## Amino acids in fasted plasma of rats after vertical sleeve gastrectomy

Vertical sleeve gastrectomy removes most of the stomach along its greater curvature and is used as a model of bariatric surgery. Plasma from operated rats was collected after an overnight fast, and free amino acids were measured by targeted GC-MS.

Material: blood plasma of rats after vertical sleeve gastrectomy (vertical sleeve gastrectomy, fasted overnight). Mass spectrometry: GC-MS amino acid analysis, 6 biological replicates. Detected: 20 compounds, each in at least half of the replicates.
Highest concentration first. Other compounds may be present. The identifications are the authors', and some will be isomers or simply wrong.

| rank | name |
| --- | --- |
| 1 | Serine |
| 2 | Glycine |
| 3 | Lysine |
| 4 | Alanine |
| 5 | Threonine |
| 6 | Proline |
| 7 | Glutamic acid |
| 8 | Valine |
| 9 | Asparagine |
| 10 | Leucine |
| 11 | Tyrosine |
| 12 | Isoleucine |
| 13 | Phenylalanine |
| 14 | Tryptophan |
| 15 | Histidine |
| 16 | Hydroxyproline |
| 17 | Ornithine |
| 18 | Aspartic acid |
| 19 | Methionine |
| 20 | 2-Aminoisobutyric acid |

Serine leads the measured pool here, ahead of glycine, lysine and alanine.